== F22G10.8 (At1g53640/F22G10.8), Arabidopsis thaliana ==

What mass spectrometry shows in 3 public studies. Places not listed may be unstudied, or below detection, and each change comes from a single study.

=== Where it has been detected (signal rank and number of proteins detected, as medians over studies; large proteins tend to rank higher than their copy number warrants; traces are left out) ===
  whole plant | #2500 of 10000 (1 study)
  mature pollen | #1500 of 3700 (1 study)

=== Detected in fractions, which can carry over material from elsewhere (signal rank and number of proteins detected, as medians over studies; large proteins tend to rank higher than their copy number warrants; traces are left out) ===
  seed, polysomes | #1500 of 5300 (1 study)

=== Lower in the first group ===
  seeds of Arabidopsis thaliana accession Cvi-0 vs seeds of Arabidopsis thaliana accession Col-0 | Cvi-0 vs Col-0, imbibed seeds, polysomal fraction | 3.6x (n=3)